## Proteome of human MUTZ-3-derived dendritic-like cells after 24 h water vehicle control [1-298 of 4172]

MUTZ-3 is a human acute myeloid leukaemia cell line that can be differentiated into dendritic-like cells and is used as an in vitro model for testing whether chemicals are skin sensitizers. These cells received only water, the vehicle for the glyphosate test substances, for 24 hours before whole-cell protein extraction.

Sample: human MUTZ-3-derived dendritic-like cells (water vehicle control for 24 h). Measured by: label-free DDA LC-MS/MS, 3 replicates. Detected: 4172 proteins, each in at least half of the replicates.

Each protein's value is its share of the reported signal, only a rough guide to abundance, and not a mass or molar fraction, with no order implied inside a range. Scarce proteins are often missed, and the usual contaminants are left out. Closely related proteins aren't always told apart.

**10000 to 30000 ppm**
gene_name	protein_id	protein
ACTA2/ACTC1/ACTA1/…	P62736	Actin, aortic smooth muscle
ACTG1/ACTB	P63261	Actin, cytoplasmic 2
GAPDH	P04406	Glyceraldehyde-3-phosphate dehydrogenase
H2BC21/H2BC18/H2BC17/…	Q16778	Histone H2B type 2-E
POTEJ/POTEE/ACTG1/…	P0CG39	POTE ankyrin domain family member J
TRAP1	Q12931	Heat shock protein 75 kDa, mitochondrial

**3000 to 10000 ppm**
gene	accession	name
ACTC1/ACTA1/POTEJ/…	P68032	Actin, alpha cardiac muscle 1
ALDOA	P04075	Fructose-bisphosphate aldolase A
ATP5F1B	P06576	ATP synthase F(1) complex subunit beta, mitochondrial
CFL1	P23528	Cofilin-1
EEF1A1P5/EEF1A1	Q5VTE0	Putative elongation factor 1-alpha-like 3
EEF2	P13639	Elongation factor 2
ENO1	P06733	Alpha-enolase
H4C1	P62805	Histone H4
HNRNPC	P07910	Heterogeneous nuclear ribonucleoproteins C1/C2
HSP90AB1	P08238	Heat shock protein HSP 90-beta
HSP90AB3P/HSP90AB1	Q58FF7	Putative heat shock protein HSP 90-beta-3
HSPA8	P11142	Heat shock cognate 71 kDa protein
HSPD1	P10809	60 kDa heat shock protein, mitochondrial
NONO	Q15233	Non-POU domain-containing octamer-binding protein
PFN1	P07737	Profilin-1
PGK2/PGK1	P07205	Phosphoglycerate kinase 2
PKM	P14618	Pyruvate kinase PKM
PPIA	P62937	Peptidyl-prolyl cis-trans isomerase A
PRDX1	Q06830	Peroxiredoxin-1
SFN/YWHAZ/YWHAE/…	P31947	14-3-3 protein sigma
TFRC	P02786	Transferrin receptor protein 1
TUBA1A/TUBA1C/TUBA3E/…	Q71U36	Tubulin alpha-1A chain
TUBB	P07437	Tubulin beta chain
TUBB8/TUBB1/TUBB/…	Q3ZCM7	Tubulin beta-8 chain
UBC/UBA52	P0CG48	Polyubiquitin-C

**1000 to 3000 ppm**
gene	accession	name
ACTB	P60709	Actin, cytoplasmic 1
ALDOC	P09972	Fructose-bisphosphate aldolase C
ANXA1	P04083	Annexin A1
API5	Q9BZZ5	Apoptosis inhibitor 5
ARHGDIA	P52565	Rho GDP-dissociation inhibitor 1
ARHGDIB	P52566	Rho GDP-dissociation inhibitor 2
ATP5F1A	P25705	ATP synthase F(1) complex subunit alpha, mitochondrial
ATP5PO	P48047	ATP synthase peripheral stalk subunit OSCP, mitochondrial
BCCIP	Q9P287	BRCA2 and CDKN1A-interacting protein
BTF3	P20290	Transcription factor BTF3
CALR	P27797	Calreticulin
CAP1	Q01518	Adenylyl cyclase-associated protein 1
CAT	P04040	Catalase
CCT2	P78371	T-complex protein 1 subunit beta
CCT3	P49368	T-complex protein 1 subunit gamma
CCT5	P48643	T-complex protein 1 subunit epsilon
CCT8	P50990	T-complex protein 1 subunit theta
CHORDC1	Q9UHD1	Cysteine and histidine-rich domain-containing protein 1
CLC	Q05315	Galectin-10
CLIC1	O00299	Chloride intracellular channel protein 1
CORO1A	P31146	Coronin-1A
COX4I1	P13073	Cytochrome c oxidase subunit 4 isoform 1, mitochondrial
CPPED1	Q9BRF8	Serine/threonine-protein phosphatase CPPED1
CS	O75390	Citrate synthase, mitochondrial
DDX6	P26196	Probable ATP-dependent RNA helicase DDX6
DNAJC7	Q99615	DnaJ homolog subfamily C member 7
DNM1L	O00429	Dynamin-1-like protein
ECH1	Q13011	Delta(3,5)-Delta(2,4)-dienoyl-CoA isomerase, mitochondrial
EEF1G	P26641	Elongation factor 1-gamma
EIF3G	O75821	Eukaryotic translation initiation factor 3 subunit G
EIF4A1	P60842	Eukaryotic initiation factor 4A-I
EZR	P15311	Ezrin
FMNL1	O95466	Formin-like protein 1
FSCN1	Q16658	Fascin
GPI	P06744	Glucose-6-phosphate isomerase
GSKIP	Q9P0R6	GSK3B-interacting protein
GSN	P06396	Gelsolin
GSTP1	P09211	Glutathione S-transferase P
H2AC18/H2AC12/H2AJ/…	Q6FI13	Histone H2A type 2-A
H2BC18/H2BC9/H2BC15/…	Q5QNW6	Histone H2B type 2-F
H3-5/H3C15/H3-3A/…	Q6NXT2	Histone H3.3C
H3C15/H3-3A/H3-4/…	Q71DI3	Histone H3.2
HCFC1	P51610	Host cell factor 1
HNRNPA0	Q13151	Heterogeneous nuclear ribonucleoprotein A0
HNRNPA1/HNRNPA1L2	P09651	Heterogeneous nuclear ribonucleoprotein A1
HNRNPA2B1	P22626	Heterogeneous nuclear ribonucleoproteins A2/B1
HNRNPCL2/HNRNPC/HNRNPCL3/…	B2RXH8	Heterogeneous nuclear ribonucleoprotein C-like 2
HNRNPD	Q14103	Heterogeneous nuclear ribonucleoprotein D0
HNRNPF	P52597	Heterogeneous nuclear ribonucleoprotein F
HNRNPH1	P31943	Heterogeneous nuclear ribonucleoprotein H
HNRNPK	P61978	Heterogeneous nuclear ribonucleoprotein K
HNRNPM	P52272	Heterogeneous nuclear ribonucleoprotein M
HNRNPU	Q00839	Heterogeneous nuclear ribonucleoprotein U
HNRNPUL2	Q1KMD3	Heterogeneous nuclear ribonucleoprotein U-like protein 2
HSP90AA1	P07900	Heat shock protein HSP 90-alpha
HSP90B1	P14625	Endoplasmin
HSPA5	P11021	Endoplasmic reticulum chaperone BiP
HSPA9	P38646	Stress-70 protein, mitochondrial
IFITM3/IFITM2/IFITM1	Q01628	Interferon-induced transmembrane protein 3
IGF2BP1/IGF2BP3	Q9NZI8	Insulin-like growth factor 2 mRNA-binding protein 1
ILF3	Q12906	Interleukin enhancer-binding factor 3
LCP1	P13796	Plastin-2
LDHA	P00338	L-lactate dehydrogenase A chain
LDHB	P07195	L-lactate dehydrogenase B chain
LMAN2	Q12907	Vesicular integral-membrane protein VIP36
LMNB1	P20700	Lamin-B1
MDH1	P40925	Malate dehydrogenase, cytoplasmic
MDH2	P40926	Malate dehydrogenase, mitochondrial
MPO	P05164	Myeloperoxidase
MSN	P26038	Moesin
MX1	P20591	Interferon-induced GTP-binding protein Mx1
MYH9	P35579	Myosin-9
NACA	Q13765	Nascent polypeptide-associated complex subunit alpha
NCL	P19338	Nucleolin
NPM1	P06748	Nucleophosmin
P4HB	P07237	Protein disulfide-isomerase
PA2G4	Q9UQ80	Proliferation-associated protein 2G4
PABPC3/PABPC1	Q9H361	Polyadenylate-binding protein 3
PCBP1	Q15365	Poly(rC)-binding protein 1
PCBP3/PCBP2	P57721	Poly(rC)-binding protein 3
PDIA3	P30101	Protein disulfide-isomerase A3
PFKP	Q01813	ATP-dependent 6-phosphofructokinase, platelet type
PGAM1	P18669	Phosphoglycerate mutase 1
PGD	P52209	6-phosphogluconate dehydrogenase, decarboxylating
PGK1	P00558	Phosphoglycerate kinase 1
PHB2	Q99623	Prohibitin-2
PLEC	Q15149	Plectin
PNP	P00491	Purine nucleoside phosphorylase
POTEE/ACTG1/ACTB	Q6S8J3	POTE ankyrin domain family member E
PPIAL4F/PPIAL4A/PPIAL4E/…	P0DN26	Peptidyl-prolyl cis-trans isomerase A-like 4F
PPIB	P23284	Peptidyl-prolyl cis-trans isomerase B
PRKDC	P78527	DNA-dependent protein kinase catalytic subunit
PRPF19	Q9UMS4	Pre-mRNA-processing factor 19
PTPN6	P29350	Tyrosine-protein phosphatase non-receptor type 6
RACK1	P63244	Small ribosomal subunit protein RACK1
RAN	P62826	GTP-binding nuclear protein Ran
RBM8A	Q9Y5S9	RNA-binding protein 8A
RPL10A	P62906	Large ribosomal subunit protein uL1
RPL11	P62913	Large ribosomal subunit protein uL5
RPL13	P26373	Large ribosomal subunit protein eL13
RPL18	Q07020	Large ribosomal subunit protein eL18
RPL19	P84098	Large ribosomal subunit protein eL19
RPL21	P46778	Large ribosomal subunit protein eL21
RPL22	P35268	Large ribosomal subunit protein eL22
RPL23A	P62750	Large ribosomal subunit protein uL23
RPL27	P61353	Large ribosomal subunit protein eL27
RPL3	P39023	Large ribosomal subunit protein uL3
RPL31	P62899	Large ribosomal subunit protein eL31
RPL37	P61927	Large ribosomal subunit protein eL37
RPL4	P36578	Large ribosomal subunit protein uL4
RPL5	P46777	Large ribosomal subunit protein uL18
RPL6	Q02878	Large ribosomal subunit protein eL6
RPL7	P18124	Large ribosomal subunit protein uL30
RPL8	P62917	Large ribosomal subunit protein uL2
RPLP0P6/RPLP0	Q8NHW5	Putative ribosomal protein uL10-like
RPS14	P62263	Small ribosomal subunit protein uS11
RPS18	P62269	Small ribosomal subunit protein uS13
RPS19	P39019	Small ribosomal subunit protein eS19
RPS2	P15880	Small ribosomal subunit protein uS5
RPS20	P60866	Small ribosomal subunit protein uS10
RPS25	P62851	Small ribosomal subunit protein eS25
RPS3	P23396	Small ribosomal subunit protein uS3
RPS3A	P61247	Small ribosomal subunit protein eS1
RPS4X	P62701	Small ribosomal subunit protein eS4, X isoform
RPS7	P62081	Small ribosomal subunit protein eS7
RPS8	P62241	Small ribosomal subunit protein eS8
RPS9	P46781	Small ribosomal subunit protein uS4
RPSA	P08865	Small ribosomal subunit protein uS2
SLC25A3	Q00325	Solute carrier family 25 member 3
SNRPA	P09012	U1 small nuclear ribonucleoprotein A
SPTAN1	Q13813	Spectrin alpha chain, non-erythrocytic 1
STK10	O94804	Serine/threonine-protein kinase 10
SUPT16H	Q9Y5B9	FACT complex subunit SPT16
TAGLN2	P37802	Transgelin-2
TALDO1	P37837	Transaldolase
TKT	P29401	Transketolase
TM9SF4	Q92544	Transmembrane 9 superfamily member 4
TP53RK	Q96S44	EKC/KEOPS complex subunit TP53RK
TPI1	P60174	Triosephosphate isomerase
TUBA4B	Q9H853	Tubulin-like protein alpha-4B
VDAC1	P21796	Non-selective voltage-gated ion channel VDAC1
VDAC2	P45880	Non-selective voltage-gated ion channel VDAC2
XRCC6	P12956	X-ray repair cross-complementing protein 6
YWHAE	P62258	14-3-3 protein epsilon
YWHAG	P61981	14-3-3 protein gamma
YWHAZ	P63104	14-3-3 protein zeta/delta

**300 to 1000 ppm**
gene	accession	name
AARS1	P49588	Alanine--tRNA ligase, cytoplasmic
ACSS2	Q9NR19	Acetyl-coenzyme A synthetase, cytoplasmic
ACTR2	P61160	Actin-related protein 2
ACTR3	P61158	Actin-related protein 3
ADH5	P11766	Alcohol dehydrogenase class-3
AHCY	P23526	Adenosylhomocysteinase
ANP32B	Q92688	Acidic leucine-rich nuclear phosphoprotein 32 family member B
APEH	P13798	Acylamino-acid-releasing enzyme
ARPC4	P59998	Actin-related protein 2/3 complex subunit 4
ATP5PB	P24539	ATP synthase peripheral stalk subunit b, mitochondrial
CANX	P27824	Calnexin
CAP2/CAP1	P40123	Adenylyl cyclase-associated protein 2
CAPZA1	P52907	F-actin-capping protein subunit alpha-1
CAPZB	P47756	F-actin-capping protein subunit beta
CCT4	P50991	T-complex protein 1 subunit delta
CCT6A	P40227	T-complex protein 1 subunit zeta
CORO6/CORO1A	Q6QEF8	Coronin-6
COTL1	Q14019	Coactosin-like protein
CPSF6	Q16630	Cleavage and polyadenylation specificity factor subunit 6
CTSC	P53634	Dipeptidyl peptidase 1
CTSD	P07339	Cathepsin D
CUL4B	Q13620	Cullin-4B
DEF6	Q9H4E7	Differentially expressed in FDCP 6 homolog
DNAJC13	O75165	DnaJ homolog subfamily C member 13
EEF1B2	P24534	Elongation factor 1-beta
EIF3C/EIF3CL	Q99613	Eukaryotic translation initiation factor 3 subunit C
EIF5A/EIF5AL1/EIF5A2	P63241	Eukaryotic translation initiation factor 5A-1
FERMT3	Q86UX7	Fermitin family homolog 3
FLNA	P21333	Filamin-A
FTL	P02792	Ferritin light chain
GANAB	Q14697	Neutral alpha-glucosidase AB
GDI2	P50395	Rab GDP dissociation inhibitor beta
GLTP	Q9NZD2	Glycolipid transfer protein
GNAI2	P04899	Guanine nucleotide-binding protein G(i) subunit alpha-2
GNB3/GNB1/GNB4/…	P16520	Guanine nucleotide-binding protein G(I)/G(S)/G(T) subunit beta-3
GNL3	Q9BVP2	Guanine nucleotide-binding protein-like 3
GORASP2	Q9H8Y8	Golgi reassembly-stacking protein 2
H2AC1/H2AC18/H2AC25/…	Q96QV6	Histone H2A type 1-A
HMGB1	P09429	High mobility group protein B1
HNRNPA3	P51991	Heterogeneous nuclear ribonucleoprotein A3
HNRNPL	P14866	Heterogeneous nuclear ribonucleoprotein L
ILF2	Q12905	Interleukin enhancer-binding factor 2
IMPDH2	P12268	Inosine-5'-monophosphate dehydrogenase 2
LGALS9/LGALS9B/LGALS9C	O00182	Galectin-9
LTA4H	P09960	Leukotriene A-4 hydrolase
MAN2B1	O00754	Lysosomal alpha-mannosidase
MIF	P14174	Macrophage migration inhibitory factor
MRPL47	Q9HD33	Large ribosomal subunit protein uL29m
MT-CO2	P00403	Cytochrome c oxidase subunit 2
MYH10/MYH9	P35580	Myosin-10
NCAPG	Q9BPX3	Condensin complex subunit 3
NME2/NME1	P22392	Nucleoside diphosphate kinase B
OAS1	P00973	2'-5'-oligoadenylate synthase 1
PARK7	Q99497	Parkinson disease protein 7
PCBP2	Q15366	Poly(rC)-binding protein 2
PCNA	P12004	Proliferating cell nuclear antigen
PDIA6	Q15084	Protein disulfide-isomerase A6
PEX11B	O96011	Peroxisomal membrane protein 11B
PHB1	P35232	Prohibitin 1
PLS1	Q14651	Plastin-1
PRDX3	P30048	Thioredoxin-dependent peroxide reductase, mitochondrial
PRKCD	Q05655	Protein kinase C delta type
PSMA1	P25786	Proteasome subunit alpha type-1
PSMA5	P28066	Proteasome subunit alpha type-5
PSMB8	P28062	Proteasome subunit beta type-8
PTBP1	P26599	Polypyrimidine tract-binding protein 1
PTGES3	Q15185	Prostaglandin E synthase 3
QRICH1	Q2TAL8	Transcriptional regulator QRICH1
RAC2	P15153	Ras-related C3 botulinum toxin substrate 2
RBM25	P49756	RNA-binding protein 25
RHOA/RHOC	P61586	Transforming protein RhoA
RNF20	Q5VTR2	E3 ubiquitin-protein ligase BRE1A
RPL12	P30050	Large ribosomal subunit protein uL11
RPL14	P50914	Large ribosomal subunit protein eL14
RPL15	P61313	Large ribosomal subunit protein eL15
RPL18A	Q02543	Large ribosomal subunit protein eL20
RPL24	P83731	Large ribosomal subunit protein eL24
RPL29	P47914	Large ribosomal subunit protein eL29
RPL30	P62888	Large ribosomal subunit protein eL30
RPL35	P42766	Large ribosomal subunit protein uL29
RPL36	Q9Y3U8	Large ribosomal subunit protein eL36
RPL7A	P62424	Large ribosomal subunit protein eL8
RPLP1	P05386	Large ribosomal subunit protein P1
RPS11	P62280	Small ribosomal subunit protein uS17
RPS12	P25398	Small ribosomal subunit protein eS12
RPS13	P62277	Small ribosomal subunit protein uS15
RPS15	P62841	Small ribosomal subunit protein uS19
RPS15A	P62244	Small ribosomal subunit protein uS8
RPS16	P62249	Small ribosomal subunit protein uS9
RPS17	P08708	Small ribosomal subunit protein eS17
RPS4Y1/RPS4Y2/RPS4X	P22090	Small ribosomal subunit protein eS4, Y isoform 1
RPS5	P46782	Small ribosomal subunit protein uS7
RPS6	P62753	Small ribosomal subunit protein eS6
RUVBL1	Q9Y265	RuvB-like 1
SERPINB1	P30740	Leukocyte elastase inhibitor
SET/SETSIP	Q01105	Protein SET
SFPQ	P23246	Splicing factor, proline- and glutamine-rich
SLC25A5	P05141	ADP/ATP translocase 2
SMARCC2	Q8TAQ2	SWI/SNF complex subunit SMARCC2
SMC3	Q9UQE7	Structural maintenance of chromosomes protein 3
SNRPN/SNRPB	P63162	Small nuclear ribonucleoprotein-associated protein N
SRSF3	P84103	Serine/arginine-rich splicing factor 3
SSB	P05455	Lupus La protein
STAT3	P40763	Signal transducer and activator of transcription 3
STIP1	P31948	Stress-induced-phosphoprotein 1
STX4	Q12846	Syntaxin-4
TARS3/TARS1	A2RTX5	Threonine--tRNA ligase 2, cytoplasmic
TCP1	P17987	T-complex protein 1 subunit alpha
TOMM70	O94826	Mitochondrial import receptor subunit TOM70
TRIM28	Q13263	Transcription intermediary factor 1-beta
TUBB3/TUBB4B/TUBB4A	Q13509	Tubulin beta-3 chain
TUFM	P49411	Elongation factor Tu, mitochondrial
UPF1	Q92900	Regulator of nonsense transcripts 1
UQCRC2	P22695	Cytochrome b-c1 complex subunit 2, mitochondrial
VCP	P55072	Transitional endoplasmic reticulum ATPase
VDAC3	Q9Y277	Non-selective voltage-gated ion channel VDAC3
VIM	P08670	Vimentin
XRCC5	P13010	X-ray repair cross-complementing protein 5
YBX1	P67809	Y-box-binding protein 1
YWHAB	P31946	14-3-3 protein beta/alpha
YWHAQ	P27348	14-3-3 protein theta

The most abundant proteins are cytoskeletal actins and tubulins, glycolytic enzymes such as GAPDH, alpha-enolase and aldolase A, chaperones such as HSP90 and HSC70, and histones, as expected for a proliferating cell lysate. The transferrin receptor and Rho GDP-dissociation inhibitor 2, the haematopoietic isoform, also rank high, which fits a myeloid origin.